Title: PME59 (Probable pectinesterase/pectinesterase inhibitor 59) in Arabidopsis thaliana [Q9FHN5]

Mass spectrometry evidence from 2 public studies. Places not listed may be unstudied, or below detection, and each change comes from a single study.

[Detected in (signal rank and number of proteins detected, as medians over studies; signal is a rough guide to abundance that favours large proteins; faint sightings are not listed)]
seed	no. 3200 of 7800 (1 study)

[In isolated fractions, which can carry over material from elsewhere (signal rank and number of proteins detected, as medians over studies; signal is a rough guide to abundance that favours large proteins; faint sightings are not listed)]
seed, polysomes	no. 1000 of 5300 (1 study)
seed, monosomes	no. 1400 of 6300 (1 study)

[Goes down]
seeds of Arabidopsis thaliana accession Col-0 | imbibed (48 h) vs after-ripened seeds, monosomal fraction | 3.1-fold (n=3)
seeds of Arabidopsis thaliana accession Cvi-0 | imbibed (48 h) vs after-ripened seeds, monosomal fraction | 1.7-fold (n=3)